pdxJ (Pyridoxine 5'-phosphate synthase), Pseudomonas aeruginosa

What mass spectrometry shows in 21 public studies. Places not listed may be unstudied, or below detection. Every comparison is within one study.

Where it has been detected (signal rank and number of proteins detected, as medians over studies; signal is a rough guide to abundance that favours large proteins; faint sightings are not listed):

* cultured cells: #750 of 2700 (18 studies, middle half 440 to 1000)
* intracellular in epithelial cells (Pseudomonas aeruginosa with Homo sapiens): #1100 of 4200 (1 study)
* cultured cells (Pseudomonas aeruginosa with Pseudomonas phage phiKZ): #1200 of 3000 (2 studies, 890 to 1500)
* cultured cells (Pseudomonas aeruginosa with Pseudomonas phage WCHPA-P1): #2000 of 3400 (1 study)

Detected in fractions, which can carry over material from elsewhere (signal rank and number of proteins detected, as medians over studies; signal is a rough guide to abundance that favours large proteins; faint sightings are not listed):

* cultured cells, soluble fraction: #640 of 2200 (1 study)

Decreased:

* carbenicillin (4 h) vs untreated 4 h control, in Pseudomonas aeruginosa clinical isolate LESB58 grown in cation-adjusted Mueller-Hinton broth: 1.5x (n=4)